## TCDM_10416 Uncharacterized protein in Trypanosoma cruzi [V5BC23]

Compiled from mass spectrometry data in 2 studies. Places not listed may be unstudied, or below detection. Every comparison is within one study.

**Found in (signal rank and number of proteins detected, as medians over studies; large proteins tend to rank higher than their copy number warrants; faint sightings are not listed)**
cultured cells | #510 of 3400 (2 studies, 400 to 630)
cultured cells (Trypanosoma cruzi with Rattus norvegicus) | #1200 of 3100 (1 study)

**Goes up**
metacyclic trypomastigotes vs epimastigotes — Trypanosoma cruzi Sylvio X10 metacyclic trypomastigotes purified from culture vs Trypanosoma cruzi Sylvio X10 epimastigotes from axenic culture — 1.4× (n=4)

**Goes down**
amastigotes vs epimastigotes — Trypanosoma cruzi Sylvio X10 amastigotes purified from infected H9-C2 cardiomyocyte cultures vs Trypanosoma cruzi Sylvio X10 epimastigotes from axenic culture — 2.3× (n=4)